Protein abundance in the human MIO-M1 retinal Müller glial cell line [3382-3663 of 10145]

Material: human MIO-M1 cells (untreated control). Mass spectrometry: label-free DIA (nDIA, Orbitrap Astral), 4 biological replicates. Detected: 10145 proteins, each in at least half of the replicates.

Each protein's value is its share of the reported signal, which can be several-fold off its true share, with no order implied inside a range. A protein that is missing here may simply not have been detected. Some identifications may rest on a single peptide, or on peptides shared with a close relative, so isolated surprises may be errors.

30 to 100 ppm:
  AKAP9 – A-kinase anchor protein 9 [Q99996]
  AKR1B10 – Aldo-keto reductase family 1 member B10 [O60218]
  ALDH5A1 – Succinate-semialdehyde dehydrogenase, mitochondrial [P51649]
  ALG3 – Dol-P-Man:Man(5)GlcNAc(2)-PP-Dol alpha-1,3-mannosyltransferase [Q92685]
  ANKHD1 – Ankyrin repeat and KH domain-containing protein 1 [Q8IWZ3]
  AP1S1 – AP-1 complex subunit sigma-1A [P61966]
  ARHGEF10 – Rho guanine nucleotide exchange factor 10 [O15013]
  ATPAF1 – ATP synthase mitochondrial F1 complex assembly factor 1 [Q5TC12]
  BNIP1 – Vesicle transport protein SEC20 [Q12981]
  CDC42EP4 – Cdc42 effector protein 4 [Q9H3Q1]
  CDK7 – Cyclin-dependent kinase 7 [P50613]
  CDKAL1 – Threonylcarbamoyladenosine tRNA methylthiotransferase [Q5VV42]
  CEP131 – Centrosomal protein of 131 kDa [Q9UPN4]
  CLCN7 – H(+)/Cl(-) exchange transporter 7 [P51798]
  COMMD8 – COMM domain-containing protein 8 [Q9NX08]
  CPSF2 – Cleavage and polyadenylation specificity factor subunit 2 [Q9P2I0]
  CRYBG1 – Beta/gamma crystallin domain-containing protein 1 [Q9Y4K1]
  CYRIA – CYFIP-related Rac1 interactor A [Q9H0Q0]
  DCAF7 – DDB1- and CUL4-associated factor 7 [P61962]
  DDB2 – DNA damage-binding protein 2 [Q92466]
  DDX56 – Probable ATP-dependent RNA helicase DDX56 [Q9NY93]
  DNAJC2 – DnaJ homolog subfamily C member 2 [Q99543]
  DPF2 – Zinc finger protein ubi-d4 [Q92785]
  DUSP19 – Dual specificity protein phosphatase 19 [Q8WTR2]
  EED – Polycomb protein EED [O75530]
  EPS8 – Epidermal growth factor receptor kinase substrate 8 [Q12929]
  GAMT – Guanidinoacetate N-methyltransferase [Q14353]
  GAS6 – Growth arrest-specific protein 6 [Q14393]
  GOLGA4 – Golgin subfamily A member 4 [Q13439]
  GPD1L – Glycerol-3-phosphate dehydrogenase 1-like protein [Q8N335]
  GSK3A – Glycogen synthase kinase-3 alpha [P49840]
  HECTD4 – Probable E3 ubiquitin-protein ligase HECTD4 [Q9Y4D8]
  HELLS – Lymphoid-specific helicase [Q9NRZ9]
  HERC1 – Probable E3 ubiquitin-protein ligase HERC1 [Q15751]
  HIP1 – Huntingtin-interacting protein 1 [O00291]
  HMBS – Porphobilinogen deaminase [P08397]
  HRAS – GTPase HRas [P01112]
  HSF1 – Heat shock factor protein 1 [Q00613]
  INTS3 – Integrator complex subunit 3 [Q68E01]
  ITGA1 – Integrin alpha-1 [P56199]
  JUND – Transcription factor JunD [P17535]
  KIDINS220 – Kinase D-interacting substrate of 220 kDa [Q9ULH0]
  KIF4A – Chromosome-associated kinesin KIF4A [O95239]
  KLHDC8A – Kelch domain-containing protein 8A [Q8IYD2]
  LDAH – Lipid droplet-associated hydrolase [Q9H6V9]
  LMF2 – Lipase maturation factor 2 [Q9BU23]
  LPCAT3 – Lysophospholipid acyltransferase 5 [Q6P1A2]
  LRWD1 – Leucine-rich repeat and WD repeat-containing protein 1 [Q9UFC0]
  MAPRE3 – Microtubule-associated protein RP/EB family member 3 [Q9UPY8]
  MED1 – Mediator of RNA polymerase II transcription subunit 1 [Q15648]
  Mgu – Uroporphyrinogen-III synthase [P10746]
  MMGT1 – ER membrane protein complex subunit 5 [Q8N4V1]
  MRPL20 – Large ribosomal subunit protein bL20m [Q9BYC9]
  MRPS17 – Small ribosomal subunit protein uS17m [Q9Y2R5]
  MRPS25 – Small ribosomal subunit protein mS25 [P82663]
  NAGLU – Alpha-N-acetylglucosaminidase [P54802]
  NDC80 – Kinetochore protein NDC80 homolog [O14777]
  NFIA – Nuclear factor 1 A-type [Q12857]
  NFIC – Nuclear factor 1 C-type [P08651]
  NFU1 – NFU1 iron-sulfur cluster scaffold homolog, mitochondrial [Q9UMS0]
  NLE1 – Notchless protein homolog 1 [Q9NVX2]
  NOL9 – Polynucleotide 5'-hydroxyl-kinase NOL9 [Q5SY16]
  NPEPL1 – Probable aminopeptidase NPEPL1 [Q8NDH3]
  NXN – Nucleoredoxin [Q6DKJ4]
  OSBPL3 – Oxysterol-binding protein-related protein 3 [Q9H4L5]
  PDCL – Phosducin-like protein [Q13371]
  PDP1 – [Pyruvate dehydrogenase [acetyl-transferring]]-phosphatase 1, mitochondrial [Q9P0J1]
  PEX11B – Peroxisomal membrane protein 11B [O96011]
  PEX3 – Peroxisomal biogenesis factor 3 [P56589]
  PGM5 – Phosphoglucomutase-like protein 5 [Q15124]
  PIGK – GPI-anchor transamidase [Q92643]
  PIP4K2C – Phosphatidylinositol 5-phosphate 4-kinase type-2 gamma [Q8TBX8]
  PLXNB2 – Plexin-B2 [O15031]
  POLR1D – DNA-directed RNA polymerases I and III subunit RPAC2 [P0DPB6]
  POLR1F – DNA-directed RNA polymerase I subunit RPA43 [Q3B726]
  PPFIA1 – Liprin-alpha-1 [Q13136]
  PPP1R8 – Nuclear inhibitor of protein phosphatase 1 [Q12972]
  PRKAR2B – cAMP-dependent protein kinase type II-beta regulatory subunit [P31323]
  RABGEF1 – Rab5 GDP/GTP exchange factor [Q9UJ41]
  RABGGTA – Geranylgeranyl transferase type-2 subunit alpha [Q92696]
  RBFOX2 – RNA binding protein fox-1 homolog 2 [O43251]
  RBMS2 – RNA-binding motif, single-stranded-interacting protein 2 [Q15434]
  RBX1 – E3 ubiquitin-protein ligase RBX1 [P62877]
  RMND1 – Required for meiotic nuclear division protein 1 homolog [Q9NWS8]
  RNF40 – E3 ubiquitin-protein ligase BRE1B [O75150]
  RPRD2 – Regulation of nuclear pre-mRNA domain-containing protein 2 [Q5VT52]
  RPS6KA4 – Ribosomal protein S6 kinase alpha-4 [O75676]
  SARS2 – Serine--tRNA ligase, mitochondrial [Q9NP81]
  SEL1L – Protein sel-1 homolog 1 [Q9UBV2]
  SHROOM2 – Protein Shroom2 [Q13796]
  SLC44A2 – Choline transporter-like protein 2 [Q8IWA5]
  SPNS1 – Protein spinster homolog 1 [Q9H2V7]
  SPTLC2 – Serine palmitoyltransferase 2 [O15270]
  SQLE – Squalene monooxygenase [Q14534]
  SRGAP2 – SLIT-ROBO Rho GTPase-activating protein 2 [O75044]
  STAMBP – STAM-binding protein [O95630]
  STARD7 – StAR-related lipid transfer protein 7, mitochondrial [Q9NQZ5]
  STK25 – Serine/threonine-protein kinase 25 [O00506]
  STK38 – Serine/threonine-protein kinase 38 [Q15208]
  STRIP1 – Striatin-interacting protein 1 [Q5VSL9]
  STX4 – Syntaxin-4 [Q12846]
  SUMF1 – Formylglycine-generating enzyme [Q8NBK3]
  SURF6 – Surfeit locus protein 6 [O75683]
  SYVN1 – E3 ubiquitin-protein ligase synoviolin [Q86TM6]
  TAP2 – Antigen peptide transporter 2 [Q03519]
  TELO2 – Telomere length regulation protein TEL2 homolog [Q9Y4R8]
  TOM1L1 – TOM1-like protein 1 [O75674]
  TP53 – Cellular tumor antigen p53 [P04637]
  TRIM21 – E3 ubiquitin-protein ligase TRIM21 [P19474]
  TRIOBP – TRIO and F-actin-binding protein [Q9H2D6]
  TTC4 – Tetratricopeptide repeat protein 4 [O95801]
  TXN2 – Thioredoxin, mitochondrial [Q99757]
  UBE2L6 – Ubiquitin/ISG15-conjugating enzyme E2 L6 [O14933]
  UBE2R2 – Ubiquitin-conjugating enzyme E2 R2 [Q712K3]
  UPF2 – Regulator of nonsense transcripts 2 [Q9HAU5]
  USE1 – Vesicle transport protein USE1 [Q9NZ43]
  USP24 – Ubiquitin carboxyl-terminal hydrolase 24 [Q9UPU5]
  VCPIP1 – Deubiquitinating protein VCPIP1 [Q96JH7]
  VPS33B – Vacuolar protein sorting-associated protein 33B [Q9H267]
  WAC – WW domain-containing adapter protein with coiled-coil [Q9BTA9]
  WDR33 – pre-mRNA 3' end processing protein WDR33 [Q9C0J8]
  WDR75 – WD repeat-containing protein 75 [Q8IWA0]
  WFS1 – Wolframin [O76024]
  WNK1 – Serine/threonine-protein kinase WNK1 [Q9H4A3]
  XRCC4 – DNA repair protein XRCC4 [Q13426]
  XRN1 – 5'-3' exoribonuclease 1 [Q8IZH2]
  YIF1B – Protein YIF1B [Q5BJH7]
  YIPF3 – Protein YIPF3 [Q9GZM5]

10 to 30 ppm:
  AAR2 – Protein AAR2 homolog [Q9Y312]
  ADAM17 – Disintegrin and metalloproteinase domain-containing protein 17 [P78536]
  AGTRAP – Type-1 angiotensin II receptor-associated protein [Q6RW13]
  ALG5 – Dolichyl-phosphate beta-glucosyltransferase [Q9Y673]
  APOL2 – Apolipoprotein L2 [Q9BQE5]
  APOOL – MICOS complex subunit MIC27 [Q6UXV4]
  ARFGEF2 – Brefeldin A-inhibited guanine nucleotide-exchange protein 2 [Q9Y6D5]
  ARID1A – AT-rich interactive domain-containing protein 1A [O14497]
  ARMCX2 – Armadillo repeat-containing X-linked protein 2 [Q7L311]
  ATP2C1 – Calcium-transporting ATPase type 2C member 1 [P98194]
  ATP6V0A2 – V-type proton ATPase 116 kDa subunit a 2 [Q9Y487]
  ATXN2 – Ataxin-2 [Q99700]
  AVL9 – Late secretory pathway protein AVL9 homolog [Q8NBF6]
  BACC1 – BPTF-associated chromatin complex component 1 [Q8IXM2]
  BIN1 – Myc box-dependent-interacting protein 1 [O00499]
  BIRC6 – Dual E2 ubiquitin-conjugating enzyme/E3 ubiquitin-protein ligase BIRC6 [Q9NR09]
  BLOC1S1 – Biogenesis of lysosome-related organelles complex 1 subunit 1 [P78537]
  CCZ1B/CCZ1 – Vacuolar fusion protein CCZ1 homolog B [P86790]
  CDC123 – Translation initiation factor eIF2 assembly protein [O75794]
  CDC16 – Cell division cycle protein 16 homolog [Q13042]
  CDC42BPB – Serine/threonine-protein kinase MRCK beta [Q9Y5S2]
  CDC42EP1 – Cdc42 effector protein 1 [Q00587]
  CDK4 – Cyclin-dependent kinase 4 [P11802]
  CDKN2AIP – CDKN2A-interacting protein [Q9NXV6]
  CHI3L1 – Chitinase-3-like protein 1 [P36222]
  COL1A1 – Collagen alpha-1(I) chain [P02452]
  COL2A1 – Collagen alpha-1(II) chain [P02458]
  COMMD5 – COMM domain-containing protein 5 [Q9GZQ3]
  CRBN – Protein cereblon [Q96SW2]
  CTU1 – Cytoplasmic tRNA 2-thiolation protein 1 [Q7Z7A3]
  CWC22 – Pre-mRNA-splicing factor CWC22 homolog [Q9HCG8]
  DCAF13 – DDB1- and CUL4-associated factor 13 [Q9NV06]
  DCTN5 – Dynactin subunit 5 [Q9BTE1]
  DDX20 – Probable ATP-dependent RNA helicase DDX20 [Q9UHI6]
  DIAPH2 – Protein diaphanous homolog 2 [O60879]
  DNAAF10 – Dynein axonemal assembly factor 10 [Q96MX6]
  DUSP23 – Dual specificity protein phosphatase 23 [Q9BVJ7]
  EEFSEC – Selenocysteine-specific elongation factor [P57772]
  EI24 – Etoposide-induced protein 2.4 homolog [O14681]
  ELP2 – Elongator complex protein 2 [Q6IA86]
  EMC6 – ER membrane protein complex subunit 6 [Q9BV81]
  EPHB4 – Ephrin type-B receptor 4 [P54760]
  EXOC5 – Exocyst complex component 5 [O00471]
  FECH – Ferrochelatase, mitochondrial [P22830]
  FHIP2A – FHF complex subunit HOOK interacting protein 2A [Q5W0V3]
  FKBP5 – Peptidyl-prolyl cis-trans isomerase FKBP5 [Q13451]
  FLYWCH1 – FLYWCH-type zinc finger-containing protein 1 [Q4VC44]
  FMR1 – Fragile X messenger ribonucleoprotein 1 [Q06787]
  FUCA1 – Tissue alpha-L-fucosidase [P04066]
  FXN – Frataxin, mitochondrial [Q16595]
  GNG2 – Guanine nucleotide-binding protein G(I)/G(S)/G(O) subunit gamma-2 [P59768]
  GNL2 – Nucleolar GTP-binding protein 2 [Q13823]
  HDAC7 – Histone deacetylase 7 [Q8WUI4]
  HDGFL3 – Hepatoma-derived growth factor-related protein 3 [Q9Y3E1]
  HGSNAT – Heparan-alpha-glucosaminide N-acetyltransferase [Q68CP4]
  HIF1AN – Hypoxia-inducible factor 1-alpha inhibitor [Q9NWT6]
  HLTF – Helicase-like transcription factor [Q14527]
  HMMR – Hyaluronan mediated motility receptor [O75330]
  HSPB6 – Heat shock protein beta-6 [O14558]
  IL13RA2 – Interleukin-13 receptor subunit alpha-2 [Q14627]
  ITGA2 – Integrin alpha-2 [P17301]
  KIAA1191 – Putative monooxygenase p33MONOX [Q96A73]
  KNSTRN – Small kinetochore-associated protein [Q9Y448]
  LARP7 – La-related protein 7 [Q4G0J3]
  LBH – Protein LBH [Q53QV2]
  LINGO1 – Leucine-rich repeat and immunoglobulin-like domain-containing nogo receptor-interacting protein 1 [Q96FE5]
  ME3 – NADP-dependent malic enzyme, mitochondrial [Q16798]
  MPC2 – Mitochondrial pyruvate carrier 2 [O95563]
  MPG – DNA-3-methyladenine glycosylase [P29372]
  MPP1 – 55 kDa erythrocyte membrane protein [Q00013]
  MRPS10 – Small ribosomal subunit protein uS10m [P82664]
  MT-ND1 – NADH-ubiquinone oxidoreductase chain 1 [P03886]
  MTR – Methionine synthase [Q99707]
  MTSS2 – Protein MTSS 2 [Q765P7]
  MTX2 – Metaxin-2 [O75431]
  MXRA7 – Matrix-remodeling-associated protein 7 [P84157]
  MYO9B – Unconventional myosin-IXb [Q13459]
  NAPRT – Nicotinate phosphoribosyltransferase [Q6XQN6]
  NCKIPSD – NCK-interacting protein with SH3 domain [Q9NZQ3]
  NDUFAF4 – NADH dehydrogenase [ubiquinone] 1 alpha subcomplex assembly factor 4 [Q9P032]
  NFYC – Nuclear transcription factor Y subunit gamma [Q13952]
  NHERF2 – Na(+)/H(+) exchange regulatory cofactor NHE-RF2 [Q15599]
  NMI – N-myc-interactor [Q13287]
  NOP53 – Ribosome biogenesis protein NOP53 [Q9NZM5]
  NT5DC3 – 5'-nucleotidase domain-containing protein 3 [Q86UY8]
  NUB1 – NEDD8 ultimate buster 1 [Q9Y5A7]
  NUDT9 – ADP-ribose pyrophosphatase, mitochondrial [Q9BW91]
  OCC1 – Overexpressed in colon carcinoma 1 protein [Q8TAD7]
  OGFOD1 – Prolyl 3-hydroxylase OGFOD1 [Q8N543]
  OPTN – Optineurin [Q96CV9]
  PDE1C – Dual specificity calcium/calmodulin-dependent 3',5'-cyclic nucleotide phosphodiesterase 1C [Q14123]
  PHIP – PH-interacting protein [Q8WWQ0]
  PIK3C2A – Phosphatidylinositol 4-phosphate 3-kinase C2 domain-containing subunit alpha [O00443]
  PLA2G15 – Lysosomal phospholipase A and acyltransferase [Q8NCC3]
  PLK1 – Serine/threonine-protein kinase PLK1 [P53350]
  PLXNA1 – Plexin-A1 [Q9UIW2]
  POLD2 – DNA polymerase delta subunit 2 [P49005]
  POLR1A – DNA-directed RNA polymerase I subunit RPA1 [O95602]
  POLR1E – DNA-directed RNA polymerase I subunit RPA49 [Q9GZS1]
  PPAN – Suppressor of SWI4 1 homolog [Q9NQ55]
  PPFIBP2 – Liprin-beta-2 [Q8ND30]
  PPIP5K2 – Inositol hexakisphosphate and diphosphoinositol-pentakisphosphate kinase 2 [O43314]
  PPP1R2B – Protein phosphatase inhibitor 2 family member B [Q6NXS1]
  PRKAA2 – 5'-AMP-activated protein kinase catalytic subunit alpha-2 [P54646]
  PSME3IP1 – PSME3-interacting protein [Q9GZU8]
  PTBP3 – Polypyrimidine tract-binding protein 3 [O95758]
  PUDP – Pseudouridine-5'-phosphatase [Q08623]
  PXMP4 – Peroxisomal membrane protein 4 [Q9Y6I8]
  QTRT2 – Queuine tRNA-ribosyltransferase accessory subunit 2 [Q9H974]
  RAB31 – Ras-related protein Rab-31 [Q13636]
  RAB5IF – GEL complex subunit OPTI [Q9BUV8]
  RABEP1 – Rab GTPase-binding effector protein 1 [Q15276]
  RANBP9 – Ran-binding protein 9 [Q96S59]
  RBM12B – RNA-binding protein 12B [Q8IXT5]
  RBM7 – RNA-binding protein 7 [Q9Y580]
  REPS1 – RalBP1-associated Eps domain-containing protein 1 [Q96D71]
  RETREG2 – Reticulophagy regulator 2 [Q8NC44]
  RFX1 – MHC class II regulatory factor RFX1 [P22670]
  RNF2 – E3 ubiquitin-protein ligase RING2 [Q99496]
  RNF20 – E3 ubiquitin-protein ligase BRE1A [Q5VTR2]
  SAMD9L – Sterile alpha motif domain-containing protein 9-like [Q8IVG5]
  SCRN3 – Secernin-3 [Q0VDG4]
  SGSM1 – Small G protein signaling modulator 1 [Q2NKQ1]
  SHOC2 – Leucine-rich repeat protein SHOC-2 [Q9UQ13]
  SHPK – Sedoheptulokinase [Q9UHJ6]
  STAM – Signal transducing adapter molecule 1 [Q92783]
  STRN3 – Striatin-3 [Q13033]
  STRN4 – Striatin-4 [Q9NRL3]
  SULT1A1 – Sulfotransferase 1A1 [P50225]
  SUPV3L1 – ATP-dependent RNA helicase SUPV3L1, mitochondrial [Q8IYB8]
  TAB1 – TGF-beta-activated kinase 1 and MAP3K7-binding protein 1 [Q15750]
  TBL1X – F-box-like/WD repeat-containing protein TBL1X [O60907]
  TCIRG1 – V-type proton ATPase 116 kDa subunit a 3 [Q13488]
  TEX10 – Testis-expressed protein 10 [Q9NXF1]
  TIMM21 – Mitochondrial import inner membrane translocase subunit Tim21 [Q9BVV7]
  TIMP3 – Metalloproteinase inhibitor 3 [P35625]
  TMED1 – Transmembrane emp24 domain-containing protein 1 [Q13445]
  TNS1 – Tensin-1 [Q9HBL0]
  TOMM20 – Mitochondrial import receptor subunit TOM20 homolog [Q15388]
  TOMM7 – Mitochondrial import receptor subunit TOM7 homolog [Q9P0U1]
  TPD52L1 – Tumor protein D53 [Q16890]
  TRIM2 – Tripartite motif-containing protein 2 [Q9C040]
  TRIO – Triple functional domain protein [O75962]
  TUBGCP3 – Gamma-tubulin complex component 3 [Q96CW5]
  UACA – Uveal autoantigen with coiled-coil domains and ankyrin repeats [Q9BZF9]
  URB2 – Unhealthy ribosome biogenesis protein 2 homolog [Q14146]
  USP48 – Ubiquitin carboxyl-terminal hydrolase 48 [Q86UV5]
  UTP14C – U3 small nucleolar RNA-associated protein 14 homolog C [Q5TAP6]
  UTP25 – U3 small nucleolar RNA-associated protein 25 homolog [Q68CQ4]
  UTP4 – U3 small nucleolar RNA-associated protein 4 homolog [Q969X6]
  VPS11 – Vacuolar protein sorting-associated protein 11 homolog [Q9H270]
  WDFY1 – WD repeat and FYVE domain-containing protein 1 [Q8IWB7]
  XPO6 – Exportin-6 [Q96QU8]
  ZNF512 – Zinc finger protein 512 [Q96ME7]